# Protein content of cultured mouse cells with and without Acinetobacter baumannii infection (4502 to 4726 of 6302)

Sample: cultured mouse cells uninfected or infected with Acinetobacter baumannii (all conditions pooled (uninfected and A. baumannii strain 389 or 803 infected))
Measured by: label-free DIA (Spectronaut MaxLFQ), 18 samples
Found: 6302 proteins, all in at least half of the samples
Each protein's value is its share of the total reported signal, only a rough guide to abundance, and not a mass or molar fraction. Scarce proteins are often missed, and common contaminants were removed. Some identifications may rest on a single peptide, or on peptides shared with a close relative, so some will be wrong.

| rank | gene | description | amount (ppm) | found in |
| --- | --- | --- | --- | --- |
| 4502 | Thtpa | Thiamine-triphosphatase | 12 | 18/18 |
| 4503 | Gpkow | G-patch domain and KOW motifs-containing protein | 12 | 18/18 |
| 4504 | Pnpo | Pyridoxine-5'-phosphate oxidase | 12 | 18/18 |
| 4505 | Bsdc1 | BSD domain-containing protein 1 | 12 | 18/18 |
| 4506 | Actr3b | Actin-related protein 3B | 12 | 18/18 |
| 4507 | Tmem176b | Transmembrane protein 176B | 12 | 18/18 |
| 4508 | Yif1b | Protein YIF1B | 12 | 18/18 |
| 4509 | Tubgcp3 | Gamma-tubulin complex component 3 | 12 | 18/18 |
| 4510 | Dph2 | 2-(3-amino-3-carboxypropyl)histidine synthase subunit 2 | 12 | 18/18 |
| 4511 | Ncbp3 | Nuclear cap-binding protein subunit 3 | 12 | 18/18 |
| 4512 | Ncor2 | Nuclear receptor corepressor 2 | 12 | 18/18 |
| 4513 | Mink1 | Misshapen-like kinase 1 (zebrafish) | 12 | 18/18 |
| 4514 | Tgfbr2 | TGF-beta receptor type-2 | 12 | 18/18 |
| 4515 | Csnk1g1 | Casein kinase I isoform gamma-1 | 12 | 18/18 |
| 4516 | Sgsh | Heparan N-sulfatase | 12 | 18/18 |
| 4517 | Ifi47 | GTP-binding protein | 12 | 18/18 |
| 4518 | Zfand2b | AN1-type zinc finger protein 2B | 12 | 18/18 |
| 4519 | Rnaseh2b | Ribonuclease H2 subunit B | 12 | 18/18 |
| 4520 | Tatdn1 | Deoxyribonuclease TATDN1 | 12 | 18/18 |
| 4521 | Armt1 | Damage-control phosphatase ARMT1 | 12 | 18/18 |
| 4522 | Higd1a | HIG1 domain family member 1A, mitochondrial | 12 | 18/18 |
| 4523 | Cebpd | CCAAT/enhancer-binding protein delta | 12 | 14/18 |
| 4524 | Focad | Focadhesin | 12 | 18/18 |
| 4525 | Slc38a1 | Sodium-coupled neutral amino acid symporter 1 | 12 | 18/18 |
| 4526 | Brwd1 | Bromodomain and WD repeat-containing protein 1 | 12 | 18/18 |
| 4527 | Pol | Retrovirus-related Pol polyprotein | 12 | 18/18 |
| 4528 | Lcmt2 | tRNA wybutosine-synthesizing protein 4 | 12 | 18/18 |
| 4529 | Timm8a1 | Mitochondrial import inner membrane translocase subunit Tim8 A | 12 | 18/18 |
| 4530 | Akap8l | A-kinase anchor protein 8-like | 12 | 18/18 |
| 4531 | Fdx1 | Adrenodoxin, mitochondrial | 12 | 18/18 |
| 4532 | Mtpap | Poly(A) RNA polymerase, mitochondrial | 12 | 18/18 |
| 4533 | Phf2 | Lysine-specific demethylase PHF2 | 12 | 18/18 |
| 4534 | Pid1 | PTB-containing, cubilin and LRP1-interacting protein | 12 | 18/18 |
| 4535 | Bacc1 | BPTF-associated chromatin complex component 1 | 12 | 18/18 |
| 4536 | Nipsnap3b | Protein NipSnap homolog 3B | 12 | 18/18 |
| 4537 | Coq9 | Ubiquinone biosynthesis protein COQ9, mitochondrial | 12 | 18/18 |
| 4538 | Q9CRC3 | UPF0235 protein C15orf40 homolog | 12 | 18/18 |
| 4539 | Slu7 | Pre-mRNA-splicing factor SLU7 | 12 | 18/18 |
| 4540 | Mrpl54 | Large ribosomal subunit protein mL54 | 12 | 18/18 |
| 4541 | Nectin2 | Nectin-2 | 12 | 18/18 |
| 4542 | Nfyb | Nuclear transcription factor Y subunit beta | 12 | 18/18 |
| 4543 | Ninj1 | Ninjurin-1 | 12 | 18/18 |
| 4544 | Guf1 | Translation factor Guf1, mitochondrial | 12 | 18/18 |
| 4545 | Rtn4ip1 | NAD(P)H oxidoreductase RTN4IP1, mitochondrial | 12 | 18/18 |
| 4546 | Zc3h18 | Zinc finger CCCH domain-containing protein 18 | 12 | 18/18 |
| 4547 | Cdk13 | Cyclin-dependent kinase 13 | 12 | 18/18 |
| 4548 | Slc37a1 | Glucose-6-phosphate exchanger SLC37A1 | 12 | 18/18 |
| 4549 | Shkbp1 | SH3KBP1-binding protein 1 | 11 | 18/18 |
| 4550 | Med8 | Mediator of RNA polymerase II transcription subunit 8 | 11 | 18/18 |
| 4551 | Tmem165 | Putative divalent cation/proton antiporter TMEM165 | 11 | 18/18 |
| 4552 | Ascc2 | Activating signal cointegrator 1 complex subunit 2 | 11 | 18/18 |
| 4553 | Cox17 | Cytochrome c oxidase copper chaperone | 11 | 18/18 |
| 4554 | Jun | Transcription factor Jun | 11 | 18/18 |
| 4555 | Tax1bp1 | Tax1-binding protein 1 homolog | 11 | 18/18 |
| 4556 | Ramac | RNA guanine-N7 methyltransferase activating subunit | 11 | 18/18 |
| 4557 | Max | Protein max | 11 | 18/18 |
| 4558 | Lat2 | Linker for activation of T-cells family member 2 | 11 | 18/18 |
| 4559 | Dnaaf10 | Dynein axonemal assembly factor 10 | 11 | 18/18 |
| 4560 | Armcx3 | Armadillo repeat-containing X-linked protein 3 | 11 | 18/18 |
| 4561 | Saa3 | Serum amyloid A-3 protein | 11 | 12/18 |
| 4562 | Katna1 | Katanin p60 ATPase-containing subunit A1 | 11 | 18/18 |
| 4563 | Baiap2 | BAR/IMD domain-containing adapter protein 2 | 11 | 18/18 |
| 4564 | Mrtfa | Myocardin-related transcription factor A | 11 | 18/18 |
| 4565 | Erlec1 | Endoplasmic reticulum lectin 1 | 11 | 18/18 |
| 4566 | Uvrag | UV radiation resistance-associated protein | 11 | 18/18 |
| 4567 | Vps8 | Vacuolar protein sorting-associated protein 8 homolog | 11 | 18/18 |
| 4568 | Tspan14 | Tetraspanin-14 | 11 | 18/18 |
| 4569 | Phf3 | PHD finger protein 3 | 11 | 18/18 |
| 4570 | Gemin6 | Gem-associated protein 6 | 11 | 18/18 |
| 4571 | Ccdc167 | Coiled-coil domain-containing protein 167 | 11 | 18/18 |
| 4572 | Nom1 | Nucleolar MIF4G domain-containing protein 1 | 11 | 18/18 |
| 4573 | Mrpl27 | Large ribosomal subunit protein bL27m | 11 | 18/18 |
| 4574 | Gstz1 | Maleylacetoacetate isomerase | 11 | 18/18 |
| 4575 | Diaph3 | Protein diaphanous homolog 3 | 11 | 18/18 |
| 4576 | Fcsk | L-fucose kinase | 11 | 18/18 |
| 4577 | Kdm5c | Lysine-specific demethylase 5C | 11 | 18/18 |
| 4578 | Mkrn2 | E3 ubiquitin-protein ligase makorin-2 | 11 | 18/18 |
| 4579 | Rbsn | Rabenosyn-5 | 11 | 18/18 |
| 4580 | Ankrd52 | Serine/threonine-protein phosphatase 6 regulatory ankyrin repeat subunit C | 11 | 18/18 |
| 4581 | Mettl2 | tRNA N(3)-cytidine methyltransferase METTL2 | 11 | 18/18 |
| 4582 | Klc2 | Kinesin light chain | 11 | 18/18 |
| 4583 | Scamp2 | Secretory carrier-associated membrane protein 2 | 11 | 18/18 |
| 4584 | Pnpla6 | Patatin-like phospholipase domain-containing protein 6 | 11 | 18/18 |
| 4585 | Nxn | Nucleoredoxin | 11 | 18/18 |
| 4586 | Upf3b | UPF3 regulator of nonsense transcripts homolog B (yeast) | 11 | 18/18 |
| 4587 | Bud23 | 18S rRNA (guanine-N(7))-methyltransferase | 11 | 18/18 |
| 4588 | Ndufab1 | Acyl carrier protein, mitochondrial | 11 | 18/18 |
| 4589 | Nudt14 | Uridine diphosphate glucose pyrophosphatase NUDT14 | 11 | 18/18 |
| 4590 | Slc44a2 | Choline transporter-like protein 2 | 11 | 18/18 |
| 4591 | Rps6ka4 | Ribosomal protein S6 kinase alpha-4 | 11 | 18/18 |
| 4592 | Dip2a | Disco interacting protein 2 homolog A | 11 | 18/18 |
| 4593 | Fdft1 | Squalene synthase | 11 | 18/18 |
| 4594 | Rnf31 | E3 ubiquitin-protein ligase RNF31 | 11 | 18/18 |
| 4595 | Gcc1 | GRIP and coiled-coil domain-containing protein 1 | 11 | 18/18 |
| 4596 | Plxnd1 | Plexin-D1 | 11 | 18/18 |
| 4597 | Vipas39 | Spermatogenesis-defective protein 39 homolog | 11 | 18/18 |
| 4598 | Rabac1 | Prenylated Rab acceptor protein 1 | 11 | 18/18 |
| 4599 | Vkorc1l1 | Vitamin K epoxide reductase complex subunit 1-like protein 1 | 11 | 18/18 |
| 4600 | Taf6l | TAF6-like RNA polymerase II p300/CBP-associated factor-associated factor 65 kDa subunit 6L | 11 | 18/18 |
| 4601 | D2hgdh | D-2-hydroxyglutarate dehydrogenase, mitochondrial | 11 | 18/18 |
| 4602 | Wdr45b | WD repeat domain phosphoinositide-interacting protein 3 | 11 | 18/18 |
| 4603 | Pex11b | Peroxisomal membrane protein 11B | 11 | 18/18 |
| 4604 | Dennd5a | DENN domain-containing protein 5A | 11 | 18/18 |
| 4605 | Spc25 | Kinetochore protein Spc25 | 11 | 18/18 |
| 4606 | Crybg3 | Beta-gamma crystallin domain containing 3 | 11 | 18/18 |
| 4607 | Abhd10 | Palmitoyl-protein thioesterase ABHD10, mitochondrial | 11 | 18/18 |
| 4608 | Sos1 | Son of sevenless homolog 1 | 11 | 18/18 |
| 4609 | Xylt1 | Xylosyltransferase 1 | 11 | 18/18 |
| 4610 | Asb2 | Ankyrin repeat and SOCS box protein 2 | 11 | 18/18 |
| 4611 | Golim4 | Golgi integral membrane protein 4 | 11 | 18/18 |
| 4612 | Mtg1 | Mitochondrial ribosome-associated GTPase 1 | 11 | 18/18 |
| 4613 | Foxred1 | FAD-dependent oxidoreductase domain-containing protein 1 | 11 | 18/18 |
| 4614 | Letmd1 | LETM1 domain-containing protein 1 | 11 | 18/18 |
| 4615 | Uap1 | UDP-N-acetylhexosamine pyrophosphorylase | 11 | 18/18 |
| 4616 | Engase | Cytosolic endo-beta-N-acetylglucosaminidase | 11 | 18/18 |
| 4617 | Zc3h14 | Zinc finger CCCH domain-containing protein 14 | 11 | 18/18 |
| 4618 | Ascc1 | Activating signal cointegrator 1 complex subunit 1 | 11 | 18/18 |
| 4619 | Smarcd1 | SWI/SNF-related matrix-associated actin-dependent regulator of chromatin subfamily D member 1 | 11 | 18/18 |
| 4620 | Kif23 | Kinesin-like protein KIF23 | 11 | 18/18 |
| 4621 | Med19 | Mediator of RNA polymerase II transcription subunit 19 | 11 | 18/18 |
| 4622 | Oard1 | ADP-ribose glycohydrolase OARD1 | 11 | 18/18 |
| 4623 | Cdkn1a | Cyclin-dependent kinase inhibitor 1 | 11 | 18/18 |
| 4624 | Tom1l2 | TOM1-like protein 2 | 11 | 18/18 |
| 4625 | Borcs6 | BLOC-1-related complex subunit 6 | 11 | 18/18 |
| 4626 | Wdr45 | WD repeat domain phosphoinositide-interacting protein 4 | 11 | 18/18 |
| 4627 | Osbpl7 | Oxysterol-binding protein | 11 | 18/18 |
| 4628 | Ckm | Creatine kinase M-type | 11 | 18/18 |
| 4629 | Churc1 | Protein Churchill | 11 | 18/18 |
| 4630 | Cdc27 | Cell division cycle protein 27 homolog | 11 | 18/18 |
| 4631 | Nol12 | Nucleolar protein 12 | 11 | 18/18 |
| 4632 | Bub1b | Mitotic checkpoint serine/threonine-protein kinase BUB1 beta | 11 | 18/18 |
| 4633 | Nkrf | NF-kappa-B-repressing factor | 11 | 18/18 |
| 4634 | Itfg1 | T-cell immunomodulatory protein | 11 | 18/18 |
| 4635 | Rock1 | Rho-associated protein kinase 1 | 11 | 18/18 |
| 4636 | C2cd2l | Phospholipid transfer protein C2CD2L | 11 | 18/18 |
| 4637 | Polr3a | DNA-directed RNA polymerase subunit | 11 | 18/18 |
| 4638 | Ctbs | Di-N-acetylchitobiase | 11 | 18/18 |
| 4639 | Dbr1 | Lariat debranching enzyme | 11 | 18/18 |
| 4640 | Grk6 | G protein-coupled receptor kinase 6 | 11 | 18/18 |
| 4641 | Ccz1 | Vacuolar fusion protein CCZ1 homolog | 11 | 18/18 |
| 4642 | Eef1akmt1 | EEF1A lysine methyltransferase 1 | 11 | 18/18 |
| 4643 | Wdr41 | WD repeat-containing protein 41 | 11 | 18/18 |
| 4644 | Cnnm4 | Metal transporter CNNM4 | 11 | 18/18 |
| 4645 | Nucks1 | Nuclear ubiquitous casein and cyclin-dependent kinase substrate 1 | 11 | 18/18 |
| 4646 | Fahd2a | Oxaloacetate tautomerase Fahd2a, mitochondrial | 11 | 18/18 |
| 4647 | Znf512 | Zinc finger protein 512 | 11 | 18/18 |
| 4648 | Polrmt | DNA-directed RNA polymerase, mitochondrial | 11 | 18/18 |
| 4649 | Stard3nl | STARD3 N-terminal-like protein | 11 | 18/18 |
| 4650 | Cxxc1 | CXXC-type zinc finger protein 1 | 11 | 18/18 |
| 4651 | Atg2a | Autophagy-related protein 2 homolog A | 11 | 18/18 |
| 4652 | Dcaf1 | DDB1- and CUL4-associated factor 1 | 11 | 18/18 |
| 4653 | Ctdsp1 | Carboxy-terminal domain RNA polymerase II polypeptide A small phosphatase 1 | 11 | 18/18 |
| 4654 | Ints12 | Integrator complex subunit 12 | 11 | 18/18 |
| 4655 | Senp7 | Sentrin-specific protease 7 | 11 | 18/18 |
| 4656 | Toe1 | Target of EGR1 protein 1 | 11 | 18/18 |
| 4657 | D8Ertd738e | Leydig cell tumor 10 kDa protein homolog | 11 | 18/18 |
| 4658 | Psen2 | Presenilin-2 | 11 | 18/18 |
| 4659 | Smim26 | Gene model 561, (NCBI) | 11 | 18/18 |
| 4660 | Lrrc8a | Volume-regulated anion channel subunit LRRC8A | 11 | 18/18 |
| 4661 | Gmeb2 | Glucocorticoid modulatory element-binding protein 2 | 11 | 18/18 |
| 4662 | Irak3 | Interleukin-1 receptor-associated kinase 3 | 11 | 18/18 |
| 4663 | Setd7 | Histone-lysine N-methyltransferase SETD7 | 11 | 18/18 |
| 4664 | Mprip | Myosin phosphatase Rho-interacting protein | 11 | 18/18 |
| 4665 | Gab2 | GRB2-associated-binding protein 2 | 11 | 18/18 |
| 4666 | Tdrd7 | Tudor domain-containing protein 7 | 11 | 18/18 |
| 4667 | Ep300 | Histone acetyltransferase p300 | 11 | 18/18 |
| 4668 | Hcfc2 | Host cell factor 2 | 11 | 18/18 |
| 4669 | Zc3h7a | Zinc finger CCCH type containing 7 A | 11 | 18/18 |
| 4670 | Prpf18 | Pre-mRNA-splicing factor 18 | 11 | 18/18 |
| 4671 | Antxr2 | Anthrax toxin receptor 2 | 11 | 18/18 |
| 4672 | Pik3r5 | Phosphoinositide 3-kinase regulatory subunit 5 | 11 | 18/18 |
| 4673 | Itga4 | Integrin alpha-4 | 11 | 18/18 |
| 4674 | Rab29 | Ras-related protein Rab-7L1 | 11 | 18/18 |
| 4675 | Paat | ATPase PAAT | 11 | 18/18 |
| 4676 | Gpr108 | Protein GPR108 | 11 | 18/18 |
| 4677 | Tox4 | TOX high mobility group box family member 4 | 11 | 18/18 |
| 4678 | Fto | Alpha-ketoglutarate-dependent dioxygenase FTO | 11 | 18/18 |
| 4679 | Naa16 | N-alpha-acetyltransferase 16, NatA auxiliary subunit | 11 | 18/18 |
| 4680 | Slc12a6 | Solute carrier family 12 member 6 | 11 | 18/18 |
| 4681 | Fig4 | Polyphosphoinositide phosphatase | 11 | 18/18 |
| 4682 | Usp16 | Ubiquitin carboxyl-terminal hydrolase 16 | 11 | 18/18 |
| 4683 | Ppp6r2 | Serine/threonine-protein phosphatase 6 regulatory subunit 2 | 11 | 18/18 |
| 4684 | Cactin | Splicing factor Cactin | 11 | 18/18 |
| 4685 | Q9D7E4 | UPF0449 protein C19orf25 homolog | 11 | 18/18 |
| 4686 | Pgm2l1 | Glucose 1,6-bisphosphate synthase | 11 | 18/18 |
| 4687 | Mmgt1 | ER membrane protein complex subunit 5 | 10 | 18/18 |
| 4688 | Eif4e3 | Eukaryotic translation initiation factor 4E type 3 | 10 | 18/18 |
| 4689 | Chmp2b | Charged multivesicular body protein 2b | 10 | 18/18 |
| 4690 | Cog4 | Conserved oligomeric Golgi complex subunit 4 | 10 | 18/18 |
| 4691 | Kidins220 | Kinase D-interacting substrate 220 | 10 | 18/18 |
| 4692 | Pdrg1 | p53 and DNA damage-regulated protein 1 | 10 | 18/18 |
| 4693 | Baz2a | Bromodomain adjacent to zinc finger domain protein 2A | 10 | 18/18 |
| 4694 | Tbpl1 | TATA box-binding protein-like 1 | 10 | 18/18 |
| 4695 | Itgav | Integrin alpha-V | 10 | 18/18 |
| 4696 | Ccnt1 | Cyclin-T1 | 10 | 18/18 |
| 4697 | Atf6b | Cyclic AMP-dependent transcription factor ATF-6 beta | 10 | 18/18 |
| 4698 | Spty2d1 | Protein SPT2 homolog | 10 | 18/18 |
| 4699 | Pttg1ip | Pituitary tumor-transforming gene 1 protein-interacting protein | 10 | 18/18 |
| 4700 | Phf6 | PHD finger protein 6 | 10 | 18/18 |
| 4701 | Lrba | LPS-responsive beige-like anchor | 10 | 18/18 |
| 4702 | Prmt6 | Protein arginine N-methyltransferase 6 | 10 | 18/18 |
| 4703 | Taf7 | Transcription initiation factor TFIID subunit 7 | 10 | 18/18 |
| 4704 | Alg11 | GDP-Man:Man(3)GlcNAc(2)-PP-Dol alpha-1,2-mannosyltransferase | 10 | 18/18 |
| 4705 | Gle1 | mRNA export factor GLE1 | 10 | 18/18 |
| 4706 | Q8K039 | Uncharacterized protein KIAA1143 homolog | 10 | 18/18 |
| 4707 | Qrich1 | Glutamine-rich 1 | 10 | 18/18 |
| 4708 | Fancd2 | Fanconi anemia group D2 protein homolog | 10 | 18/18 |
| 4709 | Snip1 | Smad nuclear-interacting protein 1 | 10 | 18/18 |
| 4710 | Ttc7a | Tetratricopeptide repeat protein 7A | 10 | 18/18 |
| 4711 | Atxn3 | Ataxin-3 | 10 | 18/18 |
| 4712 | Bub1 | Mitotic checkpoint serine/threonine-protein kinase BUB1 | 10 | 18/18 |
| 4713 | Dnajc24 | DnaJ homolog subfamily C member 24 | 10 | 18/18 |
| 4714 | Dpm3 | Dolichol-phosphate mannosyltransferase subunit 3 | 10 | 18/18 |
| 4715 | Tpmt | Thiopurine S-methyltransferase | 10 | 18/18 |
| 4716 | Tm9sf1 | Transmembrane 9 superfamily member 1 | 10 | 18/18 |
| 4717 | Clec12a | C-type lectin domain family 12 member A | 10 | 18/18 |
| 4718 | Arhgap12 | Rho GTPase-activating protein 12 | 10 | 18/18 |
| 4719 | Wrn | Bifunctional 3'-5' exonuclease/ATP-dependent helicase WRN | 10 | 18/18 |
| 4720 | Prkca | Protein kinase C | 10 | 18/18 |
| 4721 | Wdr54 | WD repeat-containing protein 54 | 10 | 18/18 |
| 4722 | Wdr90 | WD repeat-containing protein 90 | 10 | 18/18 |
| 4723 | Ubap1 | Ubiquitin-associated protein 1 | 10 | 18/18 |
| 4724 | D17h6s53e | Uncharacterized protein C6orf47 homolog | 10 | 18/18 |
| 4725 | App | Amyloid-beta precursor protein | 10 | 18/18 |
| 4726 | Ttll13 | Tubulin polyglutamylase TTLL13 | 10 | 18/18 |